**VTI1B – Vesicle transport through interaction with t-SNAREs 1B in Sus scrofa**

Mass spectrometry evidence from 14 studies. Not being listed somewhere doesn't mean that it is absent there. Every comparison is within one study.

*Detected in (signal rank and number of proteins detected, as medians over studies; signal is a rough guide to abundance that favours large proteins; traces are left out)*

- pituitary gland — #1500 of 6400 (1 study)
- anterior pituitary cells — #2000 of 6400 (1 study)
- stomach fundus — #1300 of 2400 (1 study)
- pancreatic ductal organoids — #2600 of 8300 (1 study)
- pancreas — #2400 of 6500 (2 studies, 1800 to 2900)
- granulosa cells — #2100 of 3700 (2 studies, 1700 to 2400)
- longissimus dorsi muscle — #3000 of 5100 (1 study)
- liver — #3200 of 5600 (1 study)
- lung — #3400 of 6100 (1 study)
- lung — #3000 of 4600 (1 study)
- caudate nucleus — #3300 of 5100 (1 study)
- left atrium — #3500 of 5200 (1 study)
- right atrium — #3600 of 5200 (1 study)

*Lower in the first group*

- 6 months vs 0 months old, large-body Lijiang pigs, in longissimus dorsi muscle of large-body Lijiang pigs: 1.6× (n=3)